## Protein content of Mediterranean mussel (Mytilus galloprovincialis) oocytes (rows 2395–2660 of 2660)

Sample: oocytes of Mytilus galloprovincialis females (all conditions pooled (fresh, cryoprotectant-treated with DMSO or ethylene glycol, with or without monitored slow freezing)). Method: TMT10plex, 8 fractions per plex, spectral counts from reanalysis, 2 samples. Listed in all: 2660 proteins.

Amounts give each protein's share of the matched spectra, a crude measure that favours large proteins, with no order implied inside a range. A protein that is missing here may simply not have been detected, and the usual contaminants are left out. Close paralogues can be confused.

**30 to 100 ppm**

| Symbol | Protein |
| --- | --- |
| A0A077D3S6 | Glyceraldehyde-3-phosphate dehydrogenase |
| abcg2 | ATP-binding cassette sub-family G member 2-like |
| AM593_01394 | NUP210 C-terminal Ig-like domain-containing protein |
| AM593_05397 | Uncharacterized protein |
| AM593_08106 | peptide-methionine (S)-S-oxide reductase |
| AM593_09767 | RING-type E3 ubiquitin transferase |
| AM593_10663 | Reactive oxygen species modulator 1 |
| ck2beta | Casein kinase II subunit beta |
| HIST3H3 | Histone H3.3 |
| LSM1 | U6 snRNA-associated Sm-like protein LSm1 |
| MED17 | Mediator of RNA polymerase II transcription subunit 17 |
| MGAL_10B000266 | Poly(A)-specific ribonuclease PARN |
| MGAL_10B001375 | U6 snRNA-associated Sm-like protein LSm2 |
| MGAL_10B001377 | S-adenosylmethionine synthase |
| MGAL_10B001393 | DNA-directed RNA polymerase II subunit RPB7 |
| MGAL_10B001679 | uridine/cytidine kinase |
| MGAL_10B002066 | Acyl-coenzyme A thioesterase 9 |
| MGAL_10B002107 | DUF229 domain containing protein |
| MGAL_10B002914 | omega-amidase |
| MGAL_10B003177 | PRA1 family protein |
| MGAL_10B003440 | Coiled-coil domain-containing protein 40 |
| MGAL_10B003772 | Actin beta/gamma 1 |
| MGAL_10B004499 | mannose-1-phosphate guanylyltransferase |
| MGAL_10B004627 | F-box protein 36 |
| MGAL_10B004744 | Glycosyltransferase family 92 protein |
| MGAL_10B004837 | Protein PET100 homolog, mitochondrial |
| MGAL_10B005756 | Uncharacterized protein |
| MGAL_10B006083 | Dynein axonemal light chain 1 |
| MGAL_10B006249 | Superoxide dismutase, Cu-Zn family |
| MGAL_10B007644 | ADP-ribosylation factor related protein 1 |
| MGAL_10B007686 | Mitochondrial chaperone BCS1 |
| MGAL_10B007775 | ATP-binding cassette, subfamily G (WHITE), member 2 |
| MGAL_10B007794 | C-factor |
| MGAL_10B008137 | CUB domain-containing protein |
| MGAL_10B010677 | Arachidonate 5-lipoxygenase |
| MGAL_10B010770 | Cleavage and polyadenylation specificity factor subunit 5 |
| MGAL_10B011131 | RING-type domain-containing protein |
| MGAL_10B011385 | Tumor necrosis factor ligand superfamily member 10 |
| MGAL_10B011758 | Tripartite motif-containing protein 2/3 |
| MGAL_10B011842 | Uncharacterized protein |
| MGAL_10B012669 | Niemann-Pick C2 protein |
| MGAL_10B012944 | Uncharacterized protein |
| MGAL_10B013050 | alpha-L-fucosidase |
| MGAL_10B013893 | SWI/SNF-related matrix-associated actin-dependent regulator of chromatin subfamily E, member 1 |
| MGAL_10B013971 | P-type Ca(2+) transporter |
| MGAL_10B014408 | Speckle targeted PIP5K1A-regulated poly(A) polymerase |
| MGAL_10B014791 | PERQ amino acid-rich with GYF domain-containing protein |
| MGAL_10B014885 | Uncharacterized protein |
| MGAL_10B014960 | Uncharacterized protein |
| MGAL_10B015036 | AP-3 complex subunit sigma |
| MGAL_10B015118 | Cytosolic endo-beta-N-acetylglucosaminidase |
| MGAL_10B015842 | DNA polymerase epsilon subunit 3 |
| MGAL_10B016125 | C3H1-type domain-containing protein |
| MGAL_10B016809 | CD2 antigen cytoplasmic tail-binding protein 2 |
| MGAL_10B017709 | Fibronectin type-III domain-containing protein |
| MGAL_10B019113 | Leucine zipper and CTNNBIP1 domain-containing protein |
| MGAL_10B019243 | Solute carrier organic anion transporter family member |
| MGAL_10B019266 | Tumor necrosis factor ligand superfamily member 14 |
| MGAL_10B019796 | Complex III assembly factor LYRM7 |
| MGAL_10B019942 | KH homology domain-containing protein 4 |
| MGAL_10B020056 | Lysosome membrane protein 2 |
| MGAL_10B020511 | Ganglioside GM2 activator |
| MGAL_10B020586 | FERM domain-containing protein |
| MGAL_10B020773 | Tryptophan--tRNA ligase, cytoplasmic |
| MGAL_10B021144 | Wntless GOLD domain-containing protein |
| MGAL_10B021341 | TNFR-Cys domain-containing protein |
| MGAL_10B021643 | C1q domain-containing protein |
| MGAL_10B022008 | Uncharacterized protein |
| MGAL_10B022324 | Mediator of RNA polymerase II transcription subunit 23 |
| MGAL_10B023042 | Myosin VI |
| MGAL_10B023053 | asparagine--tRNA ligase |
| MGAL_10B023224 | Uncharacterized protein |
| MGAL_10B024347 | Protein zwilch |
| MGAL_10B024349 | Disease resistance R13L4/SHOC-2-like LRR domain-containing protein |
| MGAL_10B024754 | NADH dehydrogenase [ubiquinone] 1 alpha subcomplex assembly factor 1 |
| MGAL_10B025491 | Periplasmic divalent cation tolerance protein |
| MGAL_10B025671 | Serine/threonine-protein phosphatase 6 regulatory subunit 3 |
| MGAL_10B025828 | Adenylate kinase |
| MGAL_10B025946 | Sorting nexin-9/18/33 |
| MGAL_10B026501 | TM7S3/TM198-like domain-containing protein |
| MGAL_10B026657 | Glutathione S-transferase omega |
| MGAL_10B026830 | Interferon, gamma-inducible protein 30 |
| MGAL_10B027054 | Protein phosphatase 1 regulatory subunit 12B |
| MGAL_10B027065 | Malate dehydrogenase |
| MGAL_10B027337 | Nuclear pore complex protein Nup214 |
| MGAL_10B027421 | Malate dehydrogenase |
| MGAL_10B027731 | CCHC-type domain-containing protein |
| MGAL_10B027861 | Lipopolysaccharide-induced tumor necrosis factor-alpha factor |
| MGAL_10B028125 | DnaJ homolog subfamily C member 22 |
| MGAL_10B028179 | Aconitate hydratase |
| MGAL_10B028260 | Uncharacterized protein |
| MGAL_10B028563 | Persulfide dioxygenase ETHE1, mitochondrial |
| MGAL_10B028873 | Eukaryotic translation initiation factor 2C |
| MGAL_10B029131 | NADP-dependent oxidoreductase domain-containing protein |
| MGAL_10B029267 | ubiquitinyl hydrolase 1 |
| MGAL_10B029633 | RNA-binding protein Luc7-like 2 |
| MGAL_10B029924 | DNA damage-inducible protein 1 |
| MGAL_10B030095 | 26S proteasome regulatory subunit T6 |
| MGAL_10B030106 | Furin |
| MGAL_10B030441 | Phospholipid-transporting ATPase |
| MGAL_10B030904 | Annexin |
| MGAL_10B030979 | FLYWCH-type domain-containing protein |
| MGAL_10B031616 | Survival motor neuron protein |
| MGAL_10B031727 | THO complex subunit 3 |
| MGAL_10B031914 | THO complex subunit 6 |
| MGAL_10B032406 | MARVEL domain-containing protein |
| MGAL_10B033230 | Cullin 3 |
| MGAL_10B033495 | Alpha-1,3-mannosyl-glycoprotein 2-beta-N-acetylglucosaminyltransferase |
| MGAL_10B033520 | Alpha-1,6-mannosyl-glycoprotein 2-beta-N-acetylglucosaminyltransferase |
| MGAL_10B034393 | Splicing factor U2AF subunit |
| MGAL_10B034512 | Uncharacterized protein |
| MGAL_10B034749 | IST1 homolog |
| MGAL_10B035434 | TMC domain-containing protein |
| MGAL_10B037200 | Methyltransferase FkbM domain-containing protein |
| MGAL_10B037350 | Tubulin gamma |
| MGAL_10B037717 | 16S rRNA (Guanosine(1370)-2'-O)-methyltransferase |
| MGAL_10B038199 | Uncharacterized protein |
| MGAL_10B038663 | Adenosylhomocysteinase |
| MGAL_10B039022 | Tektin |
| MGAL_10B040088 | Receptor-interacting serine/threonine-protein kinase 1 |
| MGAL_10B040307 | Structural maintenance of chromosome 3 (Chondroitin sulfate proteoglycan 6) |
| MGAL_10B040521 | Major facilitator superfamily associated domain-containing protein |
| MGAL_10B040907 | Mitochondrial import receptor subunit TOM70 |
| MGAL_10B041845 | Nuclear cap-binding protein subunit 1 |
| MGAL_10B042078 | Uncharacterized protein |
| MGAL_10B042384 | alpha-L-fucosidase |
| MGAL_10B042440 | Uncharacterized protein |
| MGAL_10B042554 | Arsenosugar biosynthesis radical SAM protein ArsS-like C-terminal domain-containing protein |
| MGAL_10B042726 | Uncharacterized protein |
| MGAL_10B043309 | Mitochondrial import inner membrane translocase subunit TIM17 |
| MGAL_10B045638 | Cilia- and flagella-associated protein 46 |
| MGAL_10B045840 | Uncharacterized protein |
| MGAL_10B046359 | BtpA domain containing protein |
| MGAL_10B046685 | Craniofacial development protein 1 |
| MGAL_10B047813 | Eukaryotic translation initiation factor 4C |
| MGAL_10B048667 | Protein-tyrosine sulfotransferase |
| MGAL_10B049070 | Cytosolic Fe-S cluster assembly factor NUBP2 homolog |
| MGAL_10B049513 | Probable glycerol kinase |
| MGAL_10B049765 | WD repeat-containing protein 19 |
| MGAL_10B049815 | Methyltransferase FkbM domain-containing protein |
| MGAL_10B050807 | Actin related protein 2/3 complex, subunit 1A/1B |
| MGAL_10B051658 | Cytochrome b5 heme-binding domain-containing protein |
| MGAL_10B051671 | C-terminal-binding protein 2 |
| MGAL_10B052053 | 3-beta hydroxysteroid dehydrogenase/isomerase domain-containing protein |
| MGAL_10B053244 | E3 UFM1-protein ligase-like C-terminal domain-containing protein |
| MGAL_10B053770 | Saposin |
| MGAL_10B054057 | Small subunit ribosomal protein S36 |
| MGAL_10B054467 | Uncharacterized protein |
| MGAL_10B054758 | Proteasome activator subunit 3 (PA28 gamma) |
| MGAL_10B054793 | Intraflagellar transport protein 22 homolog |
| MGAL_10B055816 | ATP-binding cassette, subfamily F, member 2 |
| MGAL_10B056133 | AP-2 complex subunit mu-1 |
| MGAL_10B057697 | UspA domain-containing protein |
| MGAL_10B058990 | Oligosaccharyltransferase complex subunit |
| MGAL_10B059155 | RNA (guanine-9-)-methyltransferase domain-containing protein 1 |
| MGAL_10B059174 | fructose-bisphosphatase |
| MGAL_10B059254 | SSD domain-containing protein |
| MGAL_10B059359 | Rhomboid domain-containing protein 1 |
| MGAL_10B059461 | Uncharacterized protein |
| MGAL_10B059819 | Transmembrane protein |
| MGAL_10B060200 | GRAM domain-containing protein |
| MGAL_10B060296 | 39S ribosomal protein L33, mitochondrial |
| MGAL_10B061028 | Transcription elongation regulator 1 |
| MGAL_10B061145 | Hexosyltransferase |
| MGAL_10B061269 | Solute carrier family 9 (Sodium/hydrogen exchanger), member 3 |
| MGAL_10B061361 | DNA-directed RNA polymerases I, II, and III subunit RPABC2 |
| MGAL_10B062498 | N-terminal methionine N(alpha)-acetyltransferase NatE |
| MGAL_10B062503 | Endophilin-B |
| MGAL_10B062602 | Origin recognition complex subunit 3 |
| MGAL_10B062647 | Uncharacterized protein |
| MGAL_10B063171 | Dipeptidyl-peptidase III |
| MGAL_10B063424 | Large ribosomal subunit protein bL35m |
| MGAL_10B064020 | Aubergine |
| MGAL_10B064241 | SAP domain-containing protein |
| MGAL_10B064319 | CTLH domain-containing protein |
| MGAL_10B064502 | Hyaluronan-mediated motility receptor C-terminal domain-containing protein |
| MGAL_10B064853 | PAB-dependent poly(A)-specific ribonuclease subunit 2 |
| MGAL_10B065022 | STE20-like kinase |
| MGAL_10B065028 | TPM domain-containing protein |
| MGAL_10B065064 | Cleavage and polyadenylation specificity factor subunit 3 |
| MGAL_10B065153 | Glycoside hydrolase family 38 N-terminal domain-containing protein |
| MGAL_10B065453 | Uncharacterized protein |
| MGAL_10B065478 | protein-serine/threonine phosphatase |
| MGAL_10B065609 | Kinesin family member 14 |
| MGAL_10B065762 | COP9 signalosome complex subunit 5 |
| MGAL_10B066337 | THD domain-containing protein |
| MGAL_10B066543 | Zinc finger RNA-binding protein |
| MGAL_10B066573 | Steroid 21-hydroxylase |
| MGAL_10B066999 | UDP-glucuronate 4-epimerase |
| MGAL_10B067716 | GPN-loop GTPase 3 |
| MGAL_10B067844 | Phosphoribosylformylglycinamidine synthase |
| MGAL_10B067948 | SH3 domain-binding glutamic acid-rich protein |
| MGAL_10B068071 | Nucleoside-diphosphate kinase |
| MGAL_10B068847 | Dynactin 3 |
| MGAL_10B069512 | Mannose-P-dolichol utilization defect 1 |
| MGAL_10B069669 | GTPase |
| MGAL_10B070386 | RNA helicase |
| MGAL_10B070620 | AP-3 complex subunit mu |
| MGAL_10B071331 | Glucose-6-phosphate isomerase |
| MGAL_10B071529 | G kinase-anchoring protein 1 |
| MGAL_10B071659 | GDT1 family protein |
| MGAL_10B072058 | Alpha-mannosidase II |
| MGAL_10B072485 | Steroid 5-alpha reductase C-terminal domain-containing protein |
| MGAL_10B072553 | GTP-binding protein LepA |
| MGAL_10B073105 | Alanine--tRNA ligase |
| MGAL_10B073191 | Synaptic plasticity regulator PANTS |
| MGAL_10B073666 | Double-stranded RNA-specific adenosine deaminase |
| MGAL_10B074478 | DnaJ homolog subfamily C member 10 |
| MGAL_10B075074 | D-2-hydroxyglutarate dehydrogenase, mitochondrial |
| MGAL_10B075099 | Large ribosomal subunit protein uL18m |
| MGAL_10B075809 | Serine/threonine-protein kinase receptor |
| MGAL_10B075881 | Thiopurine S-methyltransferase |
| MGAL_10B076304 | Kinesin-like protein 6 |
| MGAL_10B076368 | Nucleolar GTP-binding protein 2 |
| MGAL_10B076431 | Phosphoribosylformylglycinamidine synthase |
| MGAL_10B076583 | Nuclear protein NHN1 |
| MGAL_10B076664 | DEX1 C-terminal domain-containing protein |
| MGAL_10B076856 | Betaine-homocysteine S-methyltransferase |
| MGAL_10B076953 | Eukaryotic translation initiation factor 2A |
| MGAL_10B077526 | PLC-beta PH domain-containing protein |
| MGAL_10B079406 | Neuroblastoma-amplified sequence |
| MGAL_10B079742 | Bis(5'-nucleosyl)-tetraphosphatase [asymmetrical] |
| MGAL_10B079780 | Centrosomal protein CEP135 |
| MGAL_10B079803 | Uroporphyrinogen decarboxylase |
| MGAL_10B080639 | peptidylprolyl isomerase |
| MGAL_10B081162 | Talin |
| MGAL_10B081753 | Transmembrane protein 209 |
| MGAL_10B082178 | FGFR1 oncogene partner 2 homolog |
| MGAL_10B082291 | Uncharacterized protein |
| MGAL_10B082518 | MOSC domain-containing protein |
| MGAL_10B082528 | Uncharacterized protein |
| MGAL_10B082708 | Lysophospholipid hydrolase |
| MGAL_10B082908 | Methyltransferase FkbM domain-containing protein |
| MGAL_10B083527 | Dynein heavy chain 2, cytosolic |
| MGAL_10B083743 | COMPASS component SWD2 |
| MGAL_10B084252 | Large subunit ribosomal protein L20 |
| MGAL_10B084654 | Usherin |
| MGAL_10B084711 | Amine oxidase domain-containing protein |
| MGAL_10B085214 | Sepiapterin reductase |
| MGAL_10B085626 | Uncharacterized protein |
| MGAL_10B085970 | Uncharacterized protein |
| MGAL_10B086046 | E3 ubiquitin-protein ligase |
| MGAL_10B086861 | Voltage-dependent calcium channel beta-2 |
| MGAL_10B086880 | Protein transport protein SEC24 |
| MGAL_10B087044 | DUF19 domain-containing protein |
| MGAL_10B087910 | Spermatid perinuclear RNA-binding protein |
| MGAL_10B088927 | Beta-site APP-cleaving enzyme 1 (Memapsin 2) |
| MGAL_10B089675 | Dynein heavy chain, axonemal |
| MGAL_10B090348 | Uncharacterized protein |
| MGAL_10B090381 | Metalloendopeptidase OMA1, mitochondrial |
| MGAL_10B090535 | Uncharacterized protein |
| MGAL_10B090586 | Polypyrimidine tract-binding protein 1 |
| MGAL_10B091185 | DUF7918 domain-containing protein |
| MGAL_10B091228 | EF-hand domain-containing protein |
| MGAL_10B091495 | Eukaryotic translation initiation factor 5 |
| MGAL_10B091696 | Uridine monophosphate synthetase |
| MGAL_10B092091 | Fibronectin type-III domain-containing protein |
| MGAL_10B092301B | molybdopterin molybdotransferase |
| MGAL_10B092341B | Uncharacterized protein |
| MGAL_10B093014 | Transcription elongation factor SPT5 |
| MGAL_10B093103 | CCR4-NOT transcription complex subunit 9 |
| MGAL_10B093868 | REST corepressor 3 |
| MGAL_10B094047 | mTERF domain-containing protein, mitochondrial |
| MGAL_10B094155 | Cyclin-dependent kinases regulatory subunit |
| MGAL_10B094337 | ATP-dependent RNA helicase DDX1 |
| PAN3 | PAN2-PAN3 deadenylation complex subunit PAN3 |